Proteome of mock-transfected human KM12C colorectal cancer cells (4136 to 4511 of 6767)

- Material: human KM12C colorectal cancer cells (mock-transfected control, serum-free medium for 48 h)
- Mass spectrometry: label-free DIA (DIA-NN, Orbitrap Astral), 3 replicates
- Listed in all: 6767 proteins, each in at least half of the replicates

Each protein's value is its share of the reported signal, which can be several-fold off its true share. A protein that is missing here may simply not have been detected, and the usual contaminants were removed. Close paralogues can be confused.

- GATOR2 complex protein MIOS (MIOS) [19 ppm]
- SH3KBP1-binding protein 1 (SHKBP1) [19 ppm]
- N-lysine methyltransferase SMYD2 (SMYD2) [19 ppm]
- Protein LSM14 homolog A (LSM14A) [19 ppm]
- tRNA (cytosine(72)-C(5))-methyltransferase NSUN6 (NSUN6) [19 ppm]
- Constitutive coactivator of peroxisome proliferator-activated receptor gamma (FAM120B) [19 ppm]
- Cytoplasmic tRNA 2-thiolation protein 2 (CTU2) [19 ppm]
- 182 kDa tankyrase-1-binding protein (TNKS1BP1) [19 ppm]
- Interleukin-1 receptor-associated kinase 1 (IRAK1) [19 ppm]
- DNA excision repair protein ERCC-6-like (ERCC6L) [19 ppm]
- Mediator of RNA polymerase II transcription subunit 23 (MED23) [19 ppm]
- Alpha-1,2-mannosyltransferase ALG9 (ALG9) [19 ppm]
- Dystrophin (DMD) [19 ppm]
- Tandem C2 domains nuclear protein (TC2N) [19 ppm]
- Acetyl-coenzyme A synthetase, cytoplasmic (ACSS2) [19 ppm]
- COP9 signalosome complex subunit 8 (COPS8) [18 ppm]
- PHD finger protein 10 (PHF10) [18 ppm]
- RecQ-like DNA helicase BLM (BLM) [18 ppm]
- Interferon-induced GTP-binding protein Mx1 (MX1) [18 ppm]
- Alpha-N-acetylglucosaminidase (NAGLU) [18 ppm]
- Ubiquitin carboxyl-terminal hydrolase 3 (USP3) [18 ppm]
- Kinetochore-associated protein NSL1 homolog (NSL1) [18 ppm]
- Dyslexia-associated protein KIAA0319-like protein (KIAA0319L) [18 ppm]
- G2/mitotic-specific cyclin-B2 (CCNB2) [18 ppm]
- Mechanosensitive cation channel TMEM63B (TMEM63B) [18 ppm]
- 2-(3-amino-3-carboxypropyl)histidine synthase subunit 1 (DPH1) [18 ppm]
- N-alpha-acetyltransferase 30 (NAA30) [18 ppm]
- Nesprin-2 (SYNE2) [18 ppm]
- Ribosomal RNA processing protein 36 homolog (RRP36) [18 ppm]
- Motile sperm domain-containing protein 2 (MOSPD2) [18 ppm]
- Ribosomal RNA-processing protein 7 homolog A (RRP7A) [18 ppm]
- M-phase phosphoprotein 8 (MPHOSPH8) [18 ppm]
- MIT domain-containing protein 1 (MITD1) [18 ppm]
- Large ribosomal subunit protein uL23m (MRPL23) [18 ppm]
- Interferon regulatory factor 2-binding protein 1 (IRF2BP1) [18 ppm]
- Nucleolar protein 11 (NOL11) [18 ppm]
- Phosphorylase b kinase regulatory subunit alpha, liver isoform (PHKA2) [18 ppm]
- DnaJ homolog subfamily B member 12 (DNAJB12) [18 ppm]
- Rab3 GTPase-activating protein non-catalytic subunit (RAB3GAP2) [18 ppm]
- F-BAR domain only protein 2 (FCHO2) [18 ppm]
- Transmembrane protein 209 (TMEM209) [18 ppm]
- Sideroflexin-2 (SFXN2) [18 ppm]
- Trafficking protein particle complex subunit 5 (TRAPPC5) [18 ppm]
- CCR4-NOT transcription complex subunit 6-like (CNOT6L) [18 ppm]
- Galactosylgalactosylxylosylprotein 3-beta-glucuronosyltransferase 3 (B3GAT3) [18 ppm]
- Corepressor interacting with RBPJ 1 (CIR1) [18 ppm]
- Splicing regulatory glutamine/lysine-rich protein 1 (SREK1) [18 ppm]
- Bcl2-associated agonist of cell death (BAD) [18 ppm]
- Sequestosome-1 (SQSTM1) [18 ppm]
- Huntingtin-interacting protein 1 (HIP1) [18 ppm]
- Nischarin (NISCH) [18 ppm]
- Striatin-interacting protein 1 (STRIP1) [18 ppm]
- Collagen alpha-1(VI) chain (COL6A1) [18 ppm]
- Capping protein, Arp2/3 and myosin-I linker protein 2 (CARMIL2) [18 ppm]
- N-acetylglucosamine-1-phosphotransferase subunit gamma (GNPTG) [18 ppm]
- 1-phosphatidylinositol 4,5-bisphosphate phosphodiesterase delta-3 (PLCD3) [18 ppm]
- E3 ubiquitin-protein ligase makorin-2 (MKRN2) [18 ppm]
- Sulfhydryl oxidase 1 (QSOX1) [18 ppm]
- Queuosine 5'-phosphate N-glycosylase/hydrolase (QNG1) [18 ppm]
- Regulatory-associated protein of mTOR (RPTOR) [18 ppm]
- Bromodomain-containing protein 2 (BRD2) [18 ppm]
- Transmembrane protein 185B (TMEM185B) [18 ppm]
- Baculoviral IAP repeat-containing protein 2 (BIRC2) [18 ppm]
- WASH complex subunit 4 (WASHC4) [18 ppm]
- RNA-binding protein 27 (RBM27) [18 ppm]
- Phospholipase D1 (PLD1) [18 ppm]
- 6-phosphofructo-2-kinase/fructose-2,6-bisphosphatase 3 (PFKFB3) [18 ppm]
- Synaptojanin-2 (SYNJ2) [18 ppm]
- FERM, ARHGEF and pleckstrin domain-containing protein 1 (FARP1) [18 ppm]
- Vang-like protein 1 (VANGL1) [18 ppm]
- Oxidoreductase NAD-binding domain-containing protein 1 (OXNAD1) [18 ppm]
- Probable E3 ubiquitin-protein ligase HERC1 (HERC1) [18 ppm]
- Beta-enolase (ENO3) [18 ppm]
- Sorting nexin-4 (SNX4) [18 ppm]
- Serine/threonine-protein kinase tousled-like 1 (TLK1) [18 ppm]
- Twinkle mtDNA helicase (TWNK) [18 ppm]
- Cell division cycle protein 27 homolog (CDC27) [18 ppm]
- Hippocalcin-like protein 1 (HPCAL1) [18 ppm]
- Protein mono-ADP-ribosyltransferase PARP10 (PARP10) [18 ppm]
- Interferon-stimulated gene 20 kDa protein (ISG20) [18 ppm]
- tRNA-splicing endonuclease subunit Sen54 (TSEN54) [18 ppm]
- Proton-coupled zinc antiporter SLC30A5 (SLC30A5) [18 ppm]
- Ras-related protein Ral-A (RALA) [18 ppm]
- Mitochondrial adenyl nucleotide antiporter SLC25A25 (SLC25A25) [18 ppm]
- Dihydroxyacetone phosphate acyltransferase (GNPAT) [18 ppm]
- Tumor necrosis factor receptor superfamily member 6 (FAS) [18 ppm]
- Zinc finger FYVE domain-containing protein 16 (ZFYVE16) [18 ppm]
- Immediate early response 3-interacting protein 1 (IER3IP1) [18 ppm]
- Protein phosphatase 1 regulatory subunit 26 (PPP1R26) [18 ppm]
- Double-strand-break repair protein rad21 homolog (RAD21) [18 ppm]
- Formin-binding protein 4 (FNBP4) [18 ppm]
- SPRY domain-containing protein 3 (SPRYD3) [18 ppm]
- Serine/threonine-protein kinase VRK3 (VRK3) [18 ppm]
- Gigaxonin (GAN) [18 ppm]
- Cyclin-T1 (CCNT1) [18 ppm]
- 4'-phosphopantetheine phosphatase (PANK4) [18 ppm]
- Very-long-chain (3R)-3-hydroxyacyl-CoA dehydratase 2 (HACD2) [18 ppm]
- Protein FRG1 (FRG1) [18 ppm]
- Inositol polyphosphate 5-phosphatase OCRL (OCRL) [18 ppm]
- Phosphoribosyl pyrophosphate synthase-associated protein 1 (PRPSAP1) [18 ppm]
- Protein PALS1 (PALS1) [18 ppm]
- Protein phosphatase EYA3 (EYA3) [18 ppm]
- Integrator complex subunit 5 (INTS5) [18 ppm]
- Guanine nucleotide-binding protein subunit beta-like protein 1 (GNB1L) [18 ppm]
- E3 ubiquitin-protein transferase MAEA (MAEA) [18 ppm]
- SWI/SNF-related matrix-associated actin-dependent regulator of chromatin subfamily A containing DEAD/H box 1 (SMARCAD1) [18 ppm]
- Deoxynucleotidyltransferase terminal-interacting protein 2 (DNTTIP2) [18 ppm]
- Disintegrin and metalloproteinase domain-containing protein 15 (ADAM15) [18 ppm]
- Macrophage-stimulating protein receptor (MST1R) [18 ppm]
- DnaJ homolog subfamily A member 4 (DNAJA4) [18 ppm]
- SCL-interrupting locus protein (STIL) [18 ppm]
- RNA polymerase II-associated protein 1 (RPAP1) [18 ppm]
- Alpha-1,3-mannosyl-glycoprotein 2-beta-N-acetylglucosaminyltransferase (MGAT1) [18 ppm]
- Receptor-type tyrosine-protein phosphatase kappa (PTPRK) [18 ppm]
- Origin recognition complex subunit 2 (ORC2) [18 ppm]
- Arrestin domain-containing protein 1 (ARRDC1) [18 ppm]
- Activating signal cointegrator 1 complex subunit 1 (ASCC1) [17 ppm]
- Chromatin assembly factor 1 subunit B (CHAF1B) [17 ppm]
- Intermediate conductance calcium-activated potassium channel protein 4 (KCNN4) [17 ppm]
- Methyl-CpG-binding domain protein 2 (MBD2) [17 ppm]
- Laminin subunit beta-3 (LAMB3) [17 ppm]
- Unconventional myosin-XIX (MYO19) [17 ppm]
- Peroxisomal acyl-coenzyme A oxidase 3 (ACOX3) [17 ppm]
- G2 and S phase-expressed protein 1 (GTSE1) [17 ppm]
- Cytochrome c oxidase assembly protein COX16 homolog, mitochondrial (COX16) [17 ppm]
- Inactive ubiquitin thioesterase OTULINL (OTULINL) [17 ppm]
- Forkhead box protein J3 (FOXJ3) [17 ppm]
- Vesicle transport through interaction with t-SNAREs homolog 1B (VTI1B) [17 ppm]
- Serine/threonine-protein kinase MRCK alpha (CDC42BPA) [17 ppm]
- PHD and RING finger domain-containing protein 1 (PHRF1) [17 ppm]
- Cytochrome P450 20A1 (CYP20A1) [17 ppm]
- Brefeldin A-inhibited guanine nucleotide-exchange protein 3 (ARFGEF3) [17 ppm]
- Dystrobrevin beta (DTNB) [17 ppm]
- LIM domain kinase 1 (LIMK1) [17 ppm]
- Dual specificity protein phosphatase 4 (DUSP4) [17 ppm]
- ATP-dependent DNA helicase DDX31 (DDX31) [17 ppm]
- E3 ubiquitin-protein ligase TRIM11 (TRIM11) [17 ppm]
- BRCA1-associated protein (BRAP) [17 ppm]
- Histone lysine demethylase PHF8 (PHF8) [17 ppm]
- Protein phosphatase PTC7 homolog (PPTC7) [17 ppm]
- REST corepressor 1 (RCOR1) [17 ppm]
- Oxidized purine nucleoside triphosphate hydrolase (NUDT1) [17 ppm]
- Lethal(3)malignant brain tumor-like protein 2 (L3MBTL2) [17 ppm]
- Mitochondrial inner membrane m-AAA protease component paraplegin (SPG7) [17 ppm]
- Glycerophosphodiester phosphodiesterase 1 (GDE1) [17 ppm]
- Mitogen-activated protein kinase 4 (MAPK4) [17 ppm, seen in 2 of 3]
- DNA mismatch repair protein Mlh1 (MLH1) [17 ppm]
- WASH complex subunit 3 (WASHC3) [17 ppm]
- GDP-fucose protein O-fucosyltransferase 2 (POFUT2) [17 ppm]
- Ribonuclease P protein subunit p30 (RPP30) [17 ppm]
- mRNA export factor GLE1 (GLE1) [17 ppm]
- Transducin beta-like protein 3 (TBL3) [17 ppm]
- SLAIN motif-containing protein 2 (SLAIN2) [17 ppm]
- Splicing factor ESS-2 homolog (ESS2) [17 ppm]
- Serine/threonine-protein phosphatase 6 regulatory ankyrin repeat subunit C (ANKRD52) [17 ppm]
- Tetratricopeptide repeat protein 33 (TTC33) [17 ppm]
- COMM domain-containing protein 2 (COMMD2) [17 ppm]
- All trans-polyprenyl-diphosphate synthase PDSS1 (PDSS1) [17 ppm]
- DNA topoisomerase 2-alpha (TOP2A) [17 ppm]
- GrpE protein homolog 2, mitochondrial (GRPEL2) [17 ppm]
- Elongator complex protein 4 (ELP4) [17 ppm]
- Neuropilin-1 (NRP1) [17 ppm]
- Nuclear receptor-binding factor 2 (NRBF2) [17 ppm]
- Receptor expression-enhancing protein 3 (REEP3) [17 ppm]
- KH domain-containing RNA-binding protein QKI (QKI) [17 ppm]
- DNA excision repair protein ERCC-1 (ERCC1) [17 ppm]
- GPALPP motifs-containing protein 1 (GPALPP1) [17 ppm]
- Glycosyltransferase 8 domain-containing protein 1 (GLT8D1) [17 ppm]
- Integrator complex subunit 10 (INTS10) [17 ppm]
- Mth938 domain-containing protein (AAMDC) [17 ppm]
- Retinitis pigmentosa 9 protein (RP9) [17 ppm]
- DNA-directed RNA polymerase III subunit RPC7 (POLR3G) [17 ppm]
- Protein phosphatase 1 regulatory subunit 12C (PPP1R12C) [17 ppm]
- ATP-dependent DNA/RNA helicase DHX36 (DHX36) [17 ppm]
- Ubiquinol-cytochrome-c reductase complex assembly factor 3 (UQCC3) [17 ppm]
- Protocadherin Fat 1 (FAT1) [17 ppm]
- Flotillin-1 (FLOT1) [17 ppm]
- Protein ENL (MLLT1) [17 ppm]
- Paladin (PALD1) [17 ppm]
- Interferon-induced helicase C domain-containing protein 1 (IFIH1) [17 ppm]
- Checkpoint protein HUS1 (HUS1) [17 ppm]
- Intercellular adhesion molecule 1 (ICAM1) [17 ppm]
- Putative RNA-binding protein 15B (RBM15B) [17 ppm]
- Talin-2 (TLN2) [17 ppm]
- Putative peptidyl-tRNA hydrolase PTRHD1 (PTRHD1) [17 ppm]
- Ubiquitin carboxyl-terminal hydrolase 13 (USP13) [17 ppm]
- Ras-associated and pleckstrin homology domains-containing protein 1 (RAPH1) [17 ppm]
- Origin recognition complex subunit 4 (ORC4) [17 ppm]
- DNA repair and recombination protein RAD54-like (RAD54L) [17 ppm]
- Arylamine N-acetyltransferase 1 (NAT1) [17 ppm]
- Mitogen-activated protein kinase 8 (MAPK8) [17 ppm]
- Alpha-ketoglutarate-dependent dioxygenase alkB homolog 7, mitochondrial (ALKBH7) [17 ppm]
- Histone PARylation factor 1 (HPF1) [17 ppm]
- Arrestin-C (ARR3) [17 ppm]
- Nurim (NRM) [17 ppm]
- Ubiquitin thioesterase otulin (OTULIN) [17 ppm]
- General transcription factor IIE subunit 1 (GTF2E1) [17 ppm]
- Kinesin-like protein KIF16B (KIF16B) [17 ppm]
- Aurora kinase A (AURKA) [17 ppm]
- Dystonin (DST) [17 ppm]
- Spastin (SPAST) [17 ppm]
- Coiled-coil domain-containing protein 50 (CCDC50) [17 ppm]
- Coiled-coil domain-containing protein 9 (CCDC9) [17 ppm]
- Histone deacetylase complex subunit SAP130 (SAP130) [17 ppm]
- Spliceosome-associated protein CWC27 homolog (CWC27) [17 ppm]
- Matrix metalloproteinase-15 (MMP15) [17 ppm]
- Ras-related protein Rab-27A (RAB27A) [17 ppm]
- Zinc finger protein 511 (ZNF511) [17 ppm]
- Galectin-8 (LGALS8) [17 ppm]
- Sarcolemmal membrane-associated protein (SLMAP) [17 ppm]
- Protein PAXX (PAXX) [17 ppm]
- Fatty acid 2-hydroxylase (FA2H) [17 ppm]
- TBC1 domain family member 23 (TBC1D23) [17 ppm]
- Condensin-2 complex subunit G2 (NCAPG2) [17 ppm]
- Protein Hook homolog 2 (HOOK2) [17 ppm]
- Zinc finger protein with KRAB and SCAN domains 1 (ZKSCAN1) [17 ppm]
- Proline-rich protein 15 (PRR15) [17 ppm]
- Nucleolar and spindle-associated protein 1 (NUSAP1) [17 ppm]
- Caveolae-associated protein 3 (CAVIN3) [17 ppm]
- Endonuclease III-like protein 1 (NTHL1) [16 ppm]
- Voltage-gated chloride channel TMC4 (TMC4) [16 ppm]
- Protein zwilch homolog (ZWILCH) [16 ppm]
- Zinc finger C3HC-type protein 1 (ZC3HC1) [16 ppm]
- Schlafen family member 5 (SLFN5) [16 ppm]
- Inhibitor of Bruton tyrosine kinase (IBTK) [16 ppm]
- Calcium-regulated heat-stable protein 1 (CARHSP1) [16 ppm]
- Glycerol-3-phosphate acyltransferase 4 (GPAT4) [16 ppm]
- Tropomyosin beta chain (TPM2) [16 ppm]
- Grainyhead-like protein 2 homolog (GRHL2) [16 ppm]
- N(6)-adenosine-methyltransferase catalytic subunit METTL3 (METTL3) [16 ppm]
- RISC-loading complex subunit TARBP2 (TARBP2) [16 ppm]
- NADH dehydrogenase [ubiquinone] iron-sulfur protein 6, mitochondrial (NDUFS6) [16 ppm]
- Phosphatidylinositol 3,4,5-trisphosphate 5-phosphatase 2 (INPPL1) [16 ppm]
- RalBP1-associated Eps domain-containing protein 1 (REPS1) [16 ppm]
- Nuclear prelamin A recognition factor (NARF) [16 ppm]
- Nuclear factor of activated T-cells 5 (NFAT5) [16 ppm]
- Triacylglycerol hydrolase DDHD2 (DDHD2) [16 ppm]
- Cytospin-B (SPECC1) [16 ppm]
- Integrator complex subunit 6 (INTS6) [16 ppm]
- Transmembrane protein 65 (TMEM65) [16 ppm]
- Protein odr-4 homolog (ODR4) [16 ppm]
- Plexin-A1 (PLXNA1) [16 ppm]
- E3 ubiquitin-protein ligase Midline-1 (MID1) [16 ppm]
- Protein phosphatase 1 regulatory subunit 1B (PPP1R1B) [16 ppm]
- Transcription factor AP-4 (TFAP4) [16 ppm]
- RWD domain-containing protein 4 (RWDD4) [16 ppm]
- Serine/threonine-protein kinase 11-interacting protein (STK11IP) [16 ppm]
- Lysine-specific demethylase PHF2 (PHF2) [16 ppm]
- Laminin subunit gamma-1 (LAMC1) [16 ppm]
- BLOC-2 complex member HPS6 (HPS6) [16 ppm]
- Nucleotide exchange factor SIL1 (SIL1) [16 ppm]
- COMM domain-containing protein 10 (COMMD10) [16 ppm]
- RNA-binding protein 33 (RBM33) [16 ppm]
- UDP-GlcNAc:betaGal beta-1,3-N-acetylglucosaminyltransferase 7 (B3GNT7) [16 ppm]
- Poly(A) RNA polymerase GLD2 (TENT2) [16 ppm]
- Cohesin subunit SA-1 (STAG1) [16 ppm]
- Thyroid receptor-interacting protein 6 (TRIP6) [16 ppm]
- Mitochondrial dynamics protein MIEF1 (MIEF1) [16 ppm]
- S-adenosyl-L-methionine-dependent tRNA 4-demethylwyosine synthase TYW1 (TYW1) [16 ppm]
- Intersectin-1 (ITSN1) [16 ppm]
- Liprin-alpha-3 (PPFIA3) [16 ppm, seen in 2 of 3]
- Protein S100-A2 (S100A2) [16 ppm]
- Long-chain fatty acid transport protein 1 (SLC27A1) [16 ppm]
- Transcription initiation factor TFIID subunit 1 (TAF1) [16 ppm]
- Guided entry of tail-anchored proteins factor CAMLG (CAMLG) [16 ppm]
- Peroxisomal membrane protein PMP34 (SLC25A17) [16 ppm]
- Bridging integrator 3 (BIN3) [16 ppm]
- Periodic tryptophan protein 2 homolog (PWP2) [16 ppm]
- Bromodomain adjacent to zinc finger domain protein 1A (BAZ1A) [16 ppm]
- AP-4 complex subunit epsilon-1 (AP4E1) [16 ppm]
- Glycylpeptide N-tetradecanoyltransferase 2 (NMT2) [16 ppm]
- rRNA methyltransferase 1, mitochondrial (MRM1) [16 ppm]
- Dual serine/threonine and tyrosine protein kinase (DSTYK) [16 ppm, seen in 2 of 3]
- DNA repair protein RAD51 homolog 1 (RAD51) [16 ppm]
- Anaphase-promoting complex subunit 5 (ANAPC5) [16 ppm]
- Anaphase-promoting complex subunit 4 (ANAPC4) [16 ppm]
- Haloacid dehalogenase-like hydrolase domain-containing protein 2 (HDHD2) [16 ppm]
- Kinesin-like protein KIF14 (KIF14) [16 ppm]
- Protein fantom (RPGRIP1L) [16 ppm]
- Transcriptional repressor p66-beta (GATAD2B) [16 ppm]
- NEDD4 family-interacting protein 1 (NDFIP1) [16 ppm]
- Kinetochore-associated protein DSN1 homolog (DSN1) [16 ppm]
- Rap guanine nucleotide exchange factor 6 (RAPGEF6) [16 ppm]
- Transcription initiation factor TFIID subunit 6 (TAF6) [16 ppm]
- ER membrane protein complex subunit 3 (EMC3) [16 ppm]
- Protein kinase C delta type (PRKCD) [16 ppm]
- JmjC domain-containing protein 8 (JMJD8) [16 ppm]
- Receptor tyrosine-protein kinase erbB-2 (ERBB2) [16 ppm]
- WD repeat-containing protein 75 (WDR75) [16 ppm]
- Calcium/calmodulin-dependent protein kinase kinase 2 (CAMKK2) [16 ppm]
- Peptide deformylase, mitochondrial (PDF) [16 ppm]
- Zinc finger CCCH domain-containing protein 7A (ZC3H7A) [16 ppm]
- Autophagy-related protein 9A (ATG9A) [16 ppm]
- Biorientation of chromosomes in cell division protein 1-like 1 (BOD1L1) [16 ppm]
- E3 SUMO-protein ligase NSE2 (NSMCE2) [16 ppm]
- Sperm-associated antigen 5 (SPAG5) [16 ppm]
- Protein kinase C zeta type (PRKCZ) [16 ppm]
- Ephrin type-A receptor 1 (EPHA1) [16 ppm]
- Methyl-CpG-binding domain protein 3 (MBD3) [16 ppm]
- Kelch-like protein 9 (KLHL9) [16 ppm]
- U3 small nucleolar RNA-associated protein 4 homolog (UTP4) [16 ppm]
- Serine/threonine-protein kinase TAO2 (TAOK2) [16 ppm]
- WD repeat domain phosphoinositide-interacting protein 3 (WDR45B) [16 ppm]
- Endoplasmic reticulum lectin 1 (ERLEC1) [16 ppm]
- Armadillo-like helical domain-containing protein 3 (ARMH3) [16 ppm]
- Elongator complex protein 2 (ELP2) [16 ppm]
- Rho-related GTP-binding protein RhoG (RHOG) [16 ppm]
- Threonylcarbamoyl-AMP synthase (YRDC) [16 ppm]
- SEC14-like protein 2 (SEC14L2) [16 ppm]
- Ubiquitin-conjugating enzyme E2 G1 (UBE2G1) [16 ppm]
- E3 SUMO-protein ligase PIAS4 (PIAS4) [16 ppm]
- DNA-directed RNA polymerase III subunit RPC4 (POLR3D) [16 ppm]
- Ribonuclease H2 subunit B (RNASEH2B) [16 ppm]
- U3 small nucleolar RNA-associated protein 18 homolog (UTP18) [16 ppm]
- STARD3 N-terminal-like protein (STARD3NL) [16 ppm]
- Nonsense-mediated mRNA decay factor SMG8 (SMG8) [16 ppm]
- 3'-5' exoribonuclease HELZ2 (HELZ2) [16 ppm]
- Protein Wiz (WIZ) [16 ppm]
- Mitogen-activated protein kinase kinase kinase kinase 5 (MAP4K5) [16 ppm]
- Secernin-2 (SCRN2) [16 ppm]
- NF-X1-type zinc finger protein NFXL1 (NFXL1) [16 ppm]
- NTF2-related export protein 1 (NXT1) [16 ppm]
- Calpain-7 (CAPN7) [16 ppm]
- Claspin (CLSPN) [16 ppm]
- Vacuolar fusion protein MON1 homolog B (MON1B) [16 ppm]
- Zinc finger protein 24 (ZNF24) [16 ppm]
- Nuclear factor 1 B-type (NFIB) [15 ppm]
- Myocardin-related transcription factor B (MRTFB) [15 ppm]
- Kunitz-type protease inhibitor 2 (SPINT2) [15 ppm]
- Spermatogenesis-associated serine-rich protein 2 (SPATS2) [15 ppm]
- All-trans retinoic acid-induced differentiation factor (ATRAID) [15 ppm]
- Serine/threonine-protein kinase 32C (STK32C) [15 ppm]
- Histone deacetylase complex subunit SAP30L (SAP30L) [15 ppm]
- Centrosomal protein of 170 kDa protein B (CEP170B) [15 ppm]
- Dynein axonemal heavy chain 6 (DNAH6) [15 ppm, seen in 2 of 3]
- ER membrane protein complex subunit 5 (MMGT1) [15 ppm]
- Serine hydrolase BPHL (BPHL) [15 ppm]
- Transmembrane protein 177 (TMEM177) [15 ppm]
- Mothers against decapentaplegic homolog 2 (SMAD2) [15 ppm]
- Coiled-coil domain-containing protein 186 (CCDC186) [15 ppm]
- Zinc finger protein 318 (ZNF318) [15 ppm]
- Origin recognition complex subunit 3 (ORC3) [15 ppm]
- Polycomb protein SUZ12 (SUZ12) [15 ppm]
- Rho guanine nucleotide exchange factor 10-like protein (ARHGEF10L) [15 ppm]
- Choline/ethanolamine transporter FLVCR1 (FLVCR1) [15 ppm]
- Calmodulin-regulated spectrin-associated protein 1 (CAMSAP1) [15 ppm]
- Zinc finger MYM-type protein 4 (ZMYM4) [15 ppm]
- Progesterone-induced-blocking factor 1 (PIBF1) [15 ppm]
- Protein virilizer homolog (VIRMA) [15 ppm]
- Tether containing UBX domain for GLUT4 (ASPSCR1) [15 ppm]
- RNA-binding Raly-like protein (RALYL) [15 ppm, seen in 2 of 3]
- Phosphoinositide 3-kinase regulatory subunit 4 (PIK3R4) [15 ppm]
- Unconventional myosin-IXb (MYO9B) [15 ppm]
- E3 ubiquitin-protein ligase ARIH2 (ARIH2) [15 ppm]
- Peroxisomal targeting signal 1 receptor (PEX5) [15 ppm]
- ATP-binding cassette sub-family B member 10, mitochondrial (ABCB10) [15 ppm]
- Protein FAM3A (FAM3A) [15 ppm]
- tRNA wybutosine-synthesizing protein 5 (TYW5) [15 ppm]
- Myotubularin (MTM1) [15 ppm]
- cAMP-dependent protein kinase type I-beta regulatory subunit (PRKAR1B) [15 ppm]
- Leukocyte receptor cluster member 1 (LENG1) [15 ppm]
- Programmed cell death protein 2-like (PDCD2L) [15 ppm]
- MLX-interacting protein (MLXIP) [15 ppm]
- DNA mismatch repair protein Msh3 (MSH3) [15 ppm]
- Basal cell adhesion molecule (BCAM) [15 ppm]
- DmX-like protein 1 (DMXL1) [15 ppm]
- Cell division cycle protein 16 homolog (CDC16) [15 ppm]
- DNA/RNA-binding protein KIN17 (KIN) [15 ppm]
- Optineurin (OPTN) [15 ppm]
- RNA polymerase II elongation factor ELL (ELL) [15 ppm]
- Prostamide/prostaglandin F synthase (PRXL2B) [15 ppm]
- Rho guanine nucleotide exchange factor 5 (ARHGEF5) [15 ppm]
- Cytoskeleton-associated protein 2 (CKAP2) [15 ppm]
- Protein DOP1B (DOP1B) [15 ppm]
- Calcium-binding and coiled-coil domain-containing protein 2 (CALCOCO2) [15 ppm]
- Solute carrier family 35 member E1 (SLC35E1) [15 ppm]